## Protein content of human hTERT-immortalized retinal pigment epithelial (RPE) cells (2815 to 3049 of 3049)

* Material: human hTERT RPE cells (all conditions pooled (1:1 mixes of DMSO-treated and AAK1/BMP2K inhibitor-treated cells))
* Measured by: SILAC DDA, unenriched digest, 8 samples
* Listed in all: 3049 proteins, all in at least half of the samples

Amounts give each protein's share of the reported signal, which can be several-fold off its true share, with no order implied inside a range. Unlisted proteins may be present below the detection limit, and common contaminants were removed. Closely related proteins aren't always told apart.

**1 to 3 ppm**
* Alpha- and gamma-adaptin-binding protein p34 (AAGAB)
* Alpha-aminoadipic semialdehyde synthase, mitochondrial (AASS)
* Lysophosphatidylserine lipase ABHD12 (ABHD12)
* 3-ketoacyl-CoA thiolase, mitochondrial (ACAA2)
* Long-chain-fatty-acid--CoA ligase 1 (ACSL1)
* Actin filament-associated protein 1 (AFAP1)
* Protein argonaute-2 (AGO2)
* Aldo-keto reductase family 1 member C3 (AKR1C3)
* Anaphase-promoting complex subunit 4 (ANAPC4)
* Rho guanine nucleotide exchange factor 6 (ARHGEF6)
* Rho guanine nucleotide exchange factor 7 (ARHGEF7)
* Arylsulfatase B (ARSB)
* Arf-GAP with SH3 domain, ANK repeat and PH domain-containing protein 1 (ASAP1)
* Arf-GAP with SH3 domain, ANK repeat and PH domain-containing protein 2 (ASAP2)
* Activating signal cointegrator 1 complex subunit 1 (ASCC1)
* Transcriptional regulator ATRX (ATRX)
* BRISC and BRCA1-A complex member 1 (BABAM1)
* 2-oxoisovalerate dehydrogenase subunit beta, mitochondrial (BCKDHB)
* Mitochondrial chaperone BCS1 (BCS1L)
* Bridging integrator 3 (BIN3)
* Peregrin (BRPF1)
* Calcium/calmodulin-dependent protein kinase type 1 (CAMK1)
* Peripheral plasma membrane protein CASK (CASK)
* Leucine-rich repeat transmembrane protein CCDC168 (CCDC168)
* G1/S-specific cyclin-D1 (CCND1)
* Translation initiation factor eIF2 assembly protein (CDC123)
* Cell division cycle protein 16 homolog (CDC16)
* Cyclin-dependent kinase 13 (CDK13)
* Centromere protein F (CENPF)
* Centrosomal protein of 55 kDa (CEP55)
* Charged multivesicular body protein 2b (CHMP2B)
* Chromatin accessibility complex protein 1 (CHRAC1)
* Protein CIP2A (CIP2A)
* Cyclin-dependent kinases regulatory subunit 1 (CKS1B)
* CAP-Gly domain-containing linker protein 2 (CLIP2)
* N-acylneuraminate cytidylyltransferase (CMAS)
* COX assembly mitochondrial protein 2 homolog (CMC2)
* CCR4-NOT transcription complex subunit 3 (CNOT3)
* Protein canopy homolog 3 (CNPY3)
* COMM domain-containing protein 10 (COMMD10)
* Coronin-2B (CORO2B)
* Cytoplasmic polyadenylation element-binding protein 4 (CPEB4)
* Cleavage and polyadenylation specificity factor subunit 1 (CPSF1)
* Cleavage and polyadenylation specificity factor subunit 4 (CPSF4)
* Carnitine O-palmitoyltransferase 1, liver isoform (CPT1A)
* Protein disulfide isomerase CRELD2 (CRELD2)
* RNA polymerase-associated protein CTR9 homolog (CTR9)
* Spliceosome-associated protein CWC15 homolog (CWC15)
* mRNA-decapping enzyme 1A (DCP1A)
* Protein DDI1 homolog 2 (DDI2)
* Probable ATP-dependent RNA helicase DDX20 (DDX20)
* ATP-dependent RNA helicase DDX24 (DDX24)
* Derlin-1 (DERL1)
* Death-inducer obliterator 1 (DIDO1)
* Deoxynucleotidyltransferase terminal-interacting protein 2 (DNTTIP2)
* Dolichol-phosphate mannosyltransferase subunit 3 (DPM3)
* Transcription factor E2F7 (E2F7)
* Delta(3,5)-Delta(2,4)-dienoyl-CoA isomerase, mitochondrial (ECH1)
* Probable RNA-binding protein EIF1AD (EIF1AD)
* Eukaryotic translation initiation factor 1b (EIF1B)
* Elongator complex protein 3 (ELP3)
* ER membrane protein complex subunit 8 (EMC8)
* Echinoderm microtubule-associated protein-like 4 (EML4)
* EGF domain-specific O-linked N-acetylglucosamine transferase (EOGT)
* Endoplasmic reticulum-Golgi intermediate compartment protein 2 (ERGIC2)
* Exocyst complex component 1 (EXOC1)
* Exocyst complex component 2 (EXOC2)
* Exocyst complex component 8 (EXOC8)
* Exosome complex component RRP46 (EXOSC5)
* Exosome complex component RRP43 (EXOSC8)
* Fanconi anemia core complex-associated protein 100 (FAAP100)
* FAS-associated factor 1 (FAF1)
* Protein FAM162A (FAM162A)
* Fanconi anemia group D2 protein (FANCD2)
* Adrenodoxin, mitochondrial (FDX1)
* Fragile X messenger ribonucleoprotein 1 (FMR1)
* Ketosamine-3-kinase (FN3KRP)
* Focadhesin (FOCAD)
* FERM domain-containing protein 8 (FRMD8)
* Follistatin-related protein 1 (FSTL1)
* Alpha-ketoglutarate-dependent dioxygenase FTO (FTO)
* Galactokinase (GALK1)
* Transcriptional repressor p66-beta (GATAD2B)
* Golgi to ER traffic protein 4 homolog (GET4)
* DNA replication complex GINS protein PSF2 (GINS2)
* DNA replication complex GINS protein PSF3 (GINS3)
* Glycogen synthase kinase-3 beta (GSK3B)
* GTP-binding protein 10 (GTPBP10)
* Intracellular hyaluronan-binding protein 4 (HABP4)
* Beta-hexosaminidase subunit alpha (HEXA)
* U3 small nucleolar ribonucleoprotein protein IMP3 (IMP3)
* Inosine-5'-monophosphate dehydrogenase 1 (IMPDH1)
* Isochorismatase domain-containing protein 1 (ISOC1)
* Lysine-specific demethylase 3B (KDM3B)
* Kinesin-like protein KIF13A (KIF13A)
* KRR1 small subunit processome component homolog (KRR1)
* Kynurenine--oxoglutarate transaminase 3 (KYAT3)
* Ribosomal biogenesis protein LAS1L (LAS1L)
* Protein LBH (LBH)
* Low-density lipoprotein receptor (LDLR)
* RNA polymerase-associated protein LEO1 (LEO1)
* LIM domain-containing protein 1 (LIMD1)
* Leucine-rich repeat flightless-interacting protein 2 (LRRFIP2)
* E3 ubiquitin-protein ligase LRSAM1 (LRSAM1)
* Leucine-rich repeat and WD repeat-containing protein 1 (LRWD1)
* 7SK snRNA methylphosphate capping enzyme (MEPCE)
* tRNA (guanine-N(7)-)-methyltransferase (METTL1)
* MICAL-like protein 1 (MICALL1)
* Mis18-binding protein 1 (MIS18BP1)
* Myeloid leukemia factor 2 (MLF2)
* Methylmalonyl-CoA mutase, mitochondrial (MMUT)
* CDK-activating kinase assembly factor MAT1 (MNAT1)
* MOB-like protein phocein (MOB4)
* Molybdopterin synthase catalytic subunit (MOCS2)
* Myelin protein zero-like protein 1 (MPZL1)
* Large ribosomal subunit protein mL53 (MRPL53)
* Ribosome-recycling factor, mitochondrial (MRRF)
* Myb/SANT-like DNA-binding domain-containing protein 2 (MSANTD2)
* Metaxin-1 (MTX1)
* Myosin-8 (MYH8)
* NBAS subunit of NRZ tethering complex (NBAS)
* Condensin-2 complex subunit D3 (NCAPD3)
* SH2/SH3 adapter protein NCK1 (NCK1)
* Protein NDRG1 (NDRG1)
* Nebulin (NEB)
* Ribosome quality control complex subunit NEMF (NEMF)
* Nuclear factor NF-kappa-B p105 subunit (NFKB1)
* NFU1 iron-sulfur cluster scaffold homolog, mitochondrial (NFU1)
* Protein Niban 1 (NIBAN1)
* 60S ribosomal export protein NMD3 (NMD3)
* Nucleolar protein 3 (NOL3)
* Nucleolar protein 14 (NOP14)
* Ribosome biogenesis protein NOP53 (NOP53)
* Neurogenic locus notch homolog protein 2 (NOTCH2)
* COUP transcription factor 1 (NR2F1)
* Nucleoporin Nup43 (NUP43)
* Oxysterol-binding protein-related protein 11 (OSBPL11)
* Oxysterol-binding protein-related protein 8 (OSBPL8)
* Oxysterol-binding protein-related protein 9 (OSBPL9)
* Protein kinase C and casein kinase substrate in neurons protein 3 (PACSIN3)
* Poly(A)-specific ribonuclease PARN (PARN)
* Protein mono-ADP-ribosyltransferase PARP12 (PARP12)
* Phosphoglucomutase-like protein 5 (PGM5)
* 1-phosphatidylinositol 4,5-bisphosphate phosphodiesterase gamma-1 (PLCG1)
* Pleckstrin homology domain-containing family O member 2 (PLEKHO2)
* DNA polymerase delta catalytic subunit (POLD1)
* DNA polymerase delta subunit 2 (POLD2)
* DNA-directed RNA polymerase I subunit RPA49 (POLR1E)
* Proteasome maturation protein (POMP)
* Protein phosphatase 1A (PPM1A)
* Serine/threonine-protein phosphatase 4 regulatory subunit 2 (PPP4R2)
* DNA primase small subunit (PRIM1)
* Pre-mRNA-splicing factor 38A (PRPF38A)
* Serine protease 23 (PRSS23)
* Proteasome activator complex subunit 4 (PSME4)
* Phosphatidylserine synthase 1 (PTDSS1)
* Pumilio homolog 1 (PUM1)
* Pseudouridylate synthase 7 homolog (PUS7)
* Ras-related protein Rab-8B (RAB8B)
* Rab GTPase-activating protein 1 (RABGAP1)
* RNA-binding protein 15 (RBM15)
* Regulatory-associated protein of mTOR (RPTOR)
* RRP15-like protein (RRP15)
* RNA polymerase-associated protein RTF1 homolog (RTF1)
* Protein Smaug homolog 2 (SAMD4B)
* Splicing factor, arginine/serine-rich 19 (SCAF1)
* SCY1-like protein 2 (SCYL2)
* Succinate dehydrogenase cytochrome b560 subunit, mitochondrial (SDHC)
* Selenoprotein F (SELENOF)
* Sodium-dependent phosphate transporter 1 (SLC20A1)
* High affinity cationic amino acid transporter 1 (SLC7A1)
* Sodium/hydrogen exchanger 6 (SLC9A6)
* Survival motor neuron protein (SMN1)
* Protein-lysine N-trimethyltransferase SMYD5 (SMYD5)
* Sorting nexin-4 (SNX4)
* Sorting nexin-5 (SNX5)
* Splicing regulatory glutamine/lysine-rich protein 1 (SREK1)
* SUN domain-containing protein 2 (SUN2)
* TBC1 domain family member 13 (TBC1D13)
* Testis-expressed protein 10 (TEX10)
* Trans-Golgi network integral membrane protein 2 (TGOLN2)
* THO complex subunit 5 (THOC5)
* Mitochondrial import inner membrane translocase subunit Tim10 (TIMM10)
* Mitochondrial import inner membrane translocase subunit Tim8 B (TIMM8B)
* Talin-2 (TLN2)
* TATA element modulatory factor (TMF1)
* Activated CDC42 kinase 1 (TNK2)
* Trophoblast glycoprotein (TPBG)
* Translocating chain-associated membrane protein 2 (TRAM2)
* Trafficking protein particle complex subunit 4 (TRAPPC4)
* tRNA (guanine(26)-N(2))-dimethyltransferase (TRMT1)
* Probable tRNA (uracil-O(2)-)-methyltransferase (TRMT44)
* tRNA (adenine(58)-N(1))-methyltransferase catalytic subunit TRMT61A (TRMT61A)
* Pseudouridylate synthase TRUB1 (TRUB1)
* TSC22 domain family protein 4 (TSC22D4)
* U5 small nuclear ribonucleoprotein TSSC4 (TSSC4)
* Tetratricopeptide repeat protein 4 (TTC4)
* Gamma-taxilin (TXLNG)
* Ubiquitin-conjugating enzyme E2 Q1 (UBE2Q1)
* Ubiquitin-protein ligase E3A (UBE3A)
* Ubiquitin-like protein 4A (UBL4A)
* E3 ubiquitin-protein ligase UHRF2 (UHRF2)
* Ubiquitin carboxyl-terminal hydrolase 48 (USP48)
* U3 small nucleolar RNA-associated protein 18 homolog (UTP18)
* U3 small nucleolar RNA-associated protein 4 homolog (UTP4)
* Spermatogenesis-defective protein 39 homolog (VIPAS39)
* Vacuolar protein sorting-associated protein 53 homolog (VPS53)
* Wings apart-like protein homolog (WAPL)
* WASH complex subunit 2A (WASHC2A)
* Serine/threonine-protein kinase WNK1 (WNK1)
* Protein WWC2 (WWC2)
* YTH domain-containing protein 1 (YTHDC1)
* Zinc finger CCCH domain-containing protein 7B (ZC3H7B)
* Zinc finger protein-like 1 (ZFPL1)
* Zinc finger protein 330 (ZNF330)
* Zinc finger protein 706 (ZNF706)
* Protein zwilch homolog (ZWILCH)

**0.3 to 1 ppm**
* Cyclin-L1 (CCNL1)
* Inhibitor of nuclear factor kappa-B kinase subunit alpha (CHUK)
* Conserved oligomeric Golgi complex subunit 5 (COG5)
* Cullin-7 (CUL7)
* Disks large homolog 5 (DLG5)
* GPN-loop GTPase 1 (GPN1)
* Homer protein homolog 3 (HOMER3)
* 17S U2 SnRNP complex component HTATSF1 (HTATSF1)
* Kinesin-like protein KIF13B (KIF13B)
* Kinesin-like protein KIF1B (KIF1B)
* Large subunit GTPase 1 homolog (LSG1)
* Melanoma-associated antigen D1 (MAGED1)
* Metastasis-associated protein MTA1 (MTA1)
* Pleckstrin homology-like domain family B member 1 (PHLDB1)
* Ribonuclease H2 subunit A (RNASEH2A)
* Translocation protein SEC62 (SEC62)
* RNA polymerase II subunit A C-terminal domain phosphatase SSU72 (SSU72)
* Exportin-6 (XPO6)